Title: Uqcc1 (Ubiquinol-cytochrome c reductase complex assembly factor 1) in Mus musculus [Q9CWU6]

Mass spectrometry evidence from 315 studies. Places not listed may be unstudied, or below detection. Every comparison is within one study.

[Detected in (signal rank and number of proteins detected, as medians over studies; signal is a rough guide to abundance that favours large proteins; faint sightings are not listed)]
cardiomyocytes	#830 of 5500 (3 studies, 670 to 890)
morula	#840 of 3300 (1 study)
hepatoma cells	#1400 of 8600 (1 study)
oocytes and preimplantation embryos	#850 of 2600 (1 study)
mini-oocytes	#1400 of 6000 (1 study)
C2C12 myotubes	#1200 of 4700 (2 studies, 970 to 1500)
brown adipose tissue	#1300 of 4600 (9 studies, middle half 1100 to 1400)
tibialis anterior muscle	#1100 of 3000 (1 study)
oocytes	#1500 of 4700 (2 studies, 520 to 2500)
adipose tissue	#1800 of 6500 (1 study)
midbrain	#1600 of 5100 (1 study)
NSC-34 cells	#1900 of 6300 (1 study)
metaphase II oocytes	#960 of 1600 (1 study)
heart left ventricle	#1700 of 5000 (3 studies, 720 to 2200)
triceps brachii muscle	#1100 of 2000 (1 study)
heart	#1600 of 4500 (21 studies, middle half 1600 to 2000)
BV-2 cells	#2200 of 7100 (2 studies, 2000 to 2300)
diaphragm	#2100 of 6100 (1 study)
right ventricle	#1900 of 4900 (3 studies, 1000 to 2700)
full-grown oocytes	#1600 of 3800 (2 studies, 1400 to 1900)
hypothalamus	#2100 of 6300 (5 studies, 1800 to 3900)
thalamus	#2600 of 8800 (1 study)
MII oocytes	#1700 of 3800 (2 studies, 1400 to 2000)
spinal cord stem cell cultures	#2500 of 7700 (1 study)
skeletal muscle fibers	#1200 of 1800 (1 study)
astrocytes	#2400 of 6800 (2 studies, 2100 to 2700)
gastric epithelial cells	#1900 of 4400 (1 study)
soleus muscle	#2000 of 4900 (4 studies, 980 to 2900)
4-cell embryo	#1300 of 2000 (1 study)
left atrium	#2200 of 5300 (2 studies, 800 to 3500)
right atrium	#2200 of 5500 (2 studies, 940 to 3500)
retina	#2100 of 4800 (7 studies, 780 to 3100)
cardiac outflow tract	#2400 of 6200 (1 study)
N9 microglia	#2400 of 6300 (1 study)
left ventricle	#2200 of 4900 (4 studies, 1200 to 2600)
Neuro-2a cells	#2600 of 7200 (2 studies, 2600 to 2700)
heart infarct border zone	#1700 of 2900 (1 study)
gastrocnemius muscle	#1900 of 3800 (4 studies, 1800 to 2200)
8-cell embryo	#1500 of 2400 (1 study)
skeletal muscle	#2100 of 4100 (6 studies, 1200 to 3800)
dorsal root ganglion	#2900 of 7900 (3 studies, 2300 to 3500)
intestinal organoids	#2400 of 5300 (2 studies, 2100 to 2800)
cerebellum	#2500 of 5500 (7 studies, 1600 to 3500)
nucleus accumbens	#2500 of 5400 (1 study)
immortalized macrophages	#2400 of 4900 (1 study)
hepatocytes	#3000 of 7700 (2 studies, 3000 to 3100)
spinal cord	#2100 of 3500 (3 studies, 1500 to 2400)
fetal liver HSPCs	#2200 of 3800 (1 study)
neural retina	#2800 of 6200 (2 studies, 2800 to 2900)
primary neurons	#3400 of 9200 (1 study)
brain endothelial cells	#2700 of 5500 (3 studies, 2500 to 3000)
pancreatic islets	#3300 of 8400 (3 studies, 1800 to 3700)
cortex	#3000 of 6700 (1 study)
cerebral cortex	#3000 of 6700 (8 studies, middle half 2700 to 3500)
glomeruli	#3600 of 9700 (1 study)
pancreatic cancer organoids	#2600 of 5100 (1 study)
Hoxb8 progenitor cells	#2500 of 4800 (1 study)
colon epithelium (Mus musculus with Citrobacter rodentium)	#3000 of 6300 (1 study)
large intestine	#3200 of 7300 (1 study)
colon epithelial cells	#3100 of 6800 (3 studies, 2800 to 3300)
Hepa 1-6 cells	#3400 of 7800 (1 study)
C2C12 cells	#3200 of 7200 (1 study)
brain	#3000 of 6000 (24 studies, middle half 2300 to 3800)
somites	#3400 of 7500 (1 study)
osteoclasts	#2300 of 3400 (1 study)
neuroblastoma tumor	#3600 of 8200 (2 studies, 2900 to 4300)
immortalized bone marrow-derived macrophages	#2800 of 5100 (1 study)
kidney medullary cells	#2600 of 4200 (1 study)
hematopoietic progenitor cells	#3300 of 6600 (1 study)
kidney glomerulus	#3800 of 8800 (1 study)
hippocampus	#3000 of 5700 (16 studies, middle half 2500 to 3400)
cortical neurons	#3300 of 6500 (4 studies, 2800 to 5300)
anterior presomitic mesoderm	#3500 of 7500 (1 study)
striatum	#3100 of 5700 (5 studies, 2100 to 4500)
kidney	#3300 of 6300 (10 studies, middle half 2800 to 3600)
ovary	#3400 of 6900 (2 studies, 3200 to 3600)
primary myoblasts	#2700 of 4100 (1 study)
CD8+ T cells	#3600 of 7400 (4 studies, 2200 to 4700)
Th17 cells	#3200 of 6000 (1 study)
subcutaneous adipose tissue	#3900 of 8700 (1 study)
subcutaneous white adipose tissue	#3500 of 7100 (2 studies, 3300 to 3700)
tenocytes	#3300 of 6200 (1 study)
kidney tubules	#3300 of 6100 (2 studies)
jejunum	#3700 of 7600 (2 studies, 2500 to 4900)
retinal progenitor cells	#3000 of 4700 (1 study)
stomach	#3800 of 7700 (2 studies, 2800 to 4900)
visceral adipose tissue	#4100 of 8700 (1 study)
prefrontal cortex	#3500 of 6300 (2 studies, 3100 to 3800)
embryonic stem cells	#3300 of 5700 (10 studies, middle half 2800 to 4500)
posterior presomitic mesoderm	#3800 of 7400 (1 study)
small intestine	#3700 of 6900 (1 study)
nucleus pulposus	#2900 of 4300 (1 study)
fibroblasts	#4000 of 7900 (1 study)
thymus	#4000 of 7900 (2 studies, 3600 to 4400)
E0771 cells	#3500 of 6000 (1 study)
hippocampal neurons	#3800 of 7300 (2 studies, 3500 to 4200)
pancreas	#3900 of 7400 (2 studies, 3600 to 4100)
embryonic fibroblasts	#3800 of 6900 (9 studies, middle half 3300 to 4700)
LLC cells	#3400 of 5500 (1 study)
iKras PDAC cells	#3300 of 5100 (1 study)
round spermatids	#3700 of 6100 (2 studies, 3600 to 3800)
forebrain	#4100 of 7600 (1 study)
T cells	#3800 of 6500 (2 studies, 2800 to 4900)
liver	#3800 of 6400 (25 studies, middle half 3300 to 4200)
testis	#4300 of 7800 (4 studies, 3400 to 7200)
blood progenitor cells	#4500 of 8300 (1 study)
cortical astrocytes	#4000 of 6500 (1 study)
small cell lung cancer cells	#3700 of 5700 (1 study)
B16 cells	#3700 of 5600 (1 study)
lung	#4200 of 7000 (5 studies, 3500 to 5700)
LM3 cells	#3800 of 5800 (1 study)
gonadal adipose tissue	#4000 of 6400 (1 study)
head	#3800 of 5800 (1 study)
IMG microglial cells	#4500 of 7700 (2 studies, 4400 to 4600)
bone marrow inflammatory monocytes	#4100 of 6700 (1 study)
microglia	#4200 of 6800 (4 studies, 3700 to 4900)
colon	#5000 of 9400 (2 studies, 4500 to 5500)
intestine	#4600 of 8000 (1 study)
CD4+ T cells	#4000 of 5900 (2 studies, 3900 to 4100)
bone marrow-derived macrophages	#4600 of 7800 (1 study)
spermatocytes	#4500 of 7000 (1 study)
MIN6 cells	#5000 of 8300 (1 study)
intestinal epithelial cells	#4700 of 7300 (1 study)
activated B cells	#4800 of 7800 (2 studies, 4700 to 4900)
MH22a cells	#4400 of 6300 (1 study)
MutuDC cells	#4500 of 6400 (1 study)
spleen	#5000 of 7800 (4 studies, 4400 to 5400)
lung fibroblasts	#4800 of 7100 (1 study)
ML-1 cells	#4900 of 7100 (1 study)
spinal cord macrophages	#5300 of 8400 (1 study)
thoracic aorta	#5200 of 7900 (1 study)
cultured microglia	#4900 of 7000 (1 study)
spermatogonia	#5000 of 7300 (1 study)
B16-F10 cells	#5100 of 7400 (1 study)
podocytes	#5200 of 7400 (1 study)

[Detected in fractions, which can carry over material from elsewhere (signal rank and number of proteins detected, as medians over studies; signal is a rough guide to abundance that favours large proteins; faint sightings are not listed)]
heart, mitochondria	#370 of 1700 (3 studies, 340 to 370)
brown adipose tissue, mitochondria	#520 of 2900 (2 studies, 400 to 640)
brown adipocytes, mitochondria	#860 of 3200 (1 study)
heart, membranes	#790 of 2700 (1 study)
brain microvessels, microvascular fragments	#1900 of 9100 (1 study)
mesothelial cells, membranes	#1500 of 6000 (1 study)
hippocampus, synaptosomes	#2000 of 8100 (1 study)
cerebral cortex, synaptosomes	#2200 of 8100 (1 study)

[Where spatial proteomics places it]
mitochondrion	cortical neurons, E14TG2a cells

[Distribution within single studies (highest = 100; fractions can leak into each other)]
BV-2 cells 100, cultured microglia 9, microglia 9
brain 100, heart 65, skeletal muscle 46, stomach 42, down to spleen 20
dorsal spinal cord 100, dorsal root ganglion 58, sciatic nerve 19, paw skin 18
fractions of 4T1 cells: motile vesicles 100, blebbisomes 84, 2800 g pellet 30, large extracellular vesicles 5, down to small extracellular vesicles 3

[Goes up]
primary B cells from mouse lymph nodes, activated in culture | LPS + IL-4 stimulation vs naive | 3.4x (n=3)
primary B cells from mouse lymph nodes | activated vs naive | 4.1x (n=3)
CD19+ B cells sorted from lymph nodes of adult C57BL/6 mice | LPS and IL-4 (24 h) vs naive | 3.1x (n=3)
splenic CD23+ B cells from mice, purified and stimulated in vitro | TLR9 ligand added vs none, in Rock1 knockout B cells stimulated with anti-IgM and anti-CD40 | 1.4x (n=4)
B cells purified from lymph nodes of adult C57BL/6 mice | anti-CD40 + IL-4 (40 h) vs naive | 4.4x (n=3)
B cells purified from lymph nodes of adult C57BL/6 mice | anti-IgM (40 h) vs naive | 3.7x (n=3)
B cells purified from lymph nodes of adult C57BL/6 mice | anti-IgM + anti-CD40 (40 h) vs naive | 3.6x (n=3)
B cells purified from lymph nodes of adult C57BL/6 mice | anti-IgM + anti-CD40 + IL-4 (40 h) vs naive | 4x (n=3)
B cells purified from lymph nodes of adult C57BL/6 mice | anti-IgM + IL-4 (40 h) vs naive | 4.9x (n=3)
membrane fraction of bone marrow cells from INR leukemic mice co-cultured with bone marrow endothelial cells | Compound 27 Elovl1 inhibitor (7 days) vs vehicle | 2.1x (n=3)
brain of C57BL/6J mice | 4 weeks vs 1 week of age | 1.7x (n=9)
crude synaptic vesicle fraction from brains of mice | 3 months vs 1 month old, wild type | 1.5x (n=3)
interscapular brown adipose tissue of mice | high-fat diet vs normal chow diet | 1.4x (n=4)
brown adipose tissue of mice | Emc3 knockout vs floxed control | 1.5x (n=3)
primary CD4+ T cells from mice transduced with an empty vector | CD3/CD28 activation for 24 h vs non-stimulated, empty vector | 1.7x (n=4)
primary CD4+ T cells from mice transduced with an empty vector | CD3/CD28 activation for 48 h vs non-stimulated, empty vector | 2x (n=4)
CD8 T cells from spleen of mice | Ant2 knockout vs wild type | quantified only in Ant2 knockout (n=5)
CD8+ T cells from wild-type mice | CD3/CD28 stimulation for 48 h vs not stimulated, Foxk1 knockout | 1.7x (n=4)
EpCAM+ colonic epithelial cells sorted from distal colon of C57BL/6 mice | wild-type C. rodentium-attached cells (6 dpi) vs uninfected | 1.4x (n=3)
EpCAM+ colonic epithelial cells sorted from distal colon of C57BL/6 mice | CRM12 C. rodentium-attached cells (6 dpi) vs uninfected | 1.7x (n=3)
mouse embryonic fibroblasts and early iPSC colonies during reprogramming with Yamanaka factors | CYLD-deficient vs wild-type, day 4 of reprogramming | 1.5x (n=3)
immortalized mouse embryonic fibroblasts | Clpp knockout vs control, both with non-targeting siRNA | quantified only in CLPP KO (n=3)
immortalized mouse embryonic fibroblasts | Lonp1 siRNA knockdown (48 h) vs non-targeting siRNA | quantified only in LONP1 KD (n=3)
immortalized mouse embryonic fibroblasts | Clpp knockout plus Lonp1 knockdown vs control | quantified only in CLPP KO + LONP1 KD (n=3)
gastrocnemius muscle of adult male mice | COX10 knockout vs wild type | 1.7x (n=3)
mouse embryonic stem cell-derived gastruloids | 96 h vs 0 h | 1.6x (n=3)
mouse embryonic stem cell-derived gastruloids | 120 h vs 0 h | 1.8x (n=3)
heart of young mice | cardiac-specific Cox10 knockout vs wild type | 1.7x (n=5)
Percoll-purified mitochondria from hearts of mice | Lrpprc knockout vs control | 1.9x (n=3)
left ventricular heart tissue of mice with cardiomyocyte-selective Rhot1/2 deletion or controls | cardiomyocyte Rhot1/2 knockout vs control, at 4 weeks of age | 1.5x (n=6)
intestinal epithelial cells isolated from the colon of mice | wild-type Citrobacter rodentium infection vs uninfected | 1.4x (n=2)
liver of mice | liver-specific Lonp1 knockout vs wild type | 1.8x (n=3)
allograft tumors of mouse melanoma cells grown in C57BL/6 mice | Ndufs4 knockout vs non-targeting control | 1.5x (n=4)
sorted male germ cells from mouse testis | early diplotene vs late pachytene spermatocytes | 2x (n=3)

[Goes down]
splenic follicular B cells from mice, sorted and activated in culture with anti-IgM and IL-4 for 24 h | Myc knockout vs control | 1.5x (n=3)
whole aorta of Srf-floxed mice treated with tamoxifen | smooth muscle Srf knockout vs Cre-negative control | 1.9x (n=6)
EpCAM+ colonic epithelial cells sorted from distal colon of C57BL/6 mice | C. rodentium-attached vs non-attached cells, wild-type infection at 6 dpi | 1.7x (n=3)
mouse E14Tg2a embryonic stem cells | 2iL to serum/LIF for 1 day vs 2iL | 1.6x (n=3)
mitochondria isolated from hearts of mice | intermittent time-restricted feeding vs ad libitum feeding, in wild type | 2.4x (n=4)
hearts of mice | Rbm20-R636Q homozygous (DCM) vs wild type, both given PBS | 1.4x (n=4)
neutrophils differentiated from mouse Hoxb8 cells for 4 days vs mouse Hoxb8 cell-derived progenitors, before differentiation | day 4 neutrophils vs day 0 progenitors, control cells | 1.6x (n=3)
immortalized bone-marrow-derived macrophages from mice | Pam3CSK4 (100 ng/mL, 6 h) vs untreated | 4.8x (n=3)
immortalized bone-marrow-derived macrophages from mice | Pam3CSK4 priming then transfected Kdo2-lipid A vs untreated | 3.5x (n=3)
immortalized bone-marrow-derived macrophages from mice | Pam3CSK4 priming then transfected lipid IVa vs untreated | 6x (n=3)
kidney of adult mice | unilateral ureteral obstruction vs sham operation | 2.1x (n=5)
cytoplasmic fraction of livers from 3-month-old C57BL/6 mice | hepatocyte-specific Atg7 knockout vs control | 3.6x
lung of adult C57BL/6J mice | bleomycin (21 days) vs PBS, in wild type | 1.3x (n=3)
mouse macrophages in culture | Neisseria OMVs (50 µg/mL, 24 h) vs PBS | 1.8x (n=3)
mouse MH22a hepatoma cells | tirapazamine-resistant subline (kept in 5 µM tirapazamine) vs parental line | 1.6x (n=3)
pancreatic islets of female mice | beta-cell Vps41 knockout vs floxed control | 1.6x (n=3)

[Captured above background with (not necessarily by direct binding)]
antibody-guided proximity-labeling pull-downs from mouse RAW264.7 macrophage cells | SSBP1 antibody vs PABPC1 antibody | 2.7x (n=3)

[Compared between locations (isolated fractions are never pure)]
extracellular vesicles from mouse 4T1 breast cancer cells | MoVes vs small EVs | 40x higher (n=3)
extracellular vesicles from mouse 4T1 breast cancer cells | MoVes vs large EVs | 16x higher (n=3)
Mus musculus | dorsal spinal cord vs dorsal root ganglia | 1.7x higher (n=6)
heart tissue of mice | left atrium vs left ventricle | 2.1x lower (n=3)
Mus musculus | lung vs kidney | quantified only in kidney (n=3)
mouse neural stem cells | nucleus vs cytosol | 1.8x higher (n=4)
heart tissue of mice | right atrium vs right ventricle | 1.6x lower (n=3)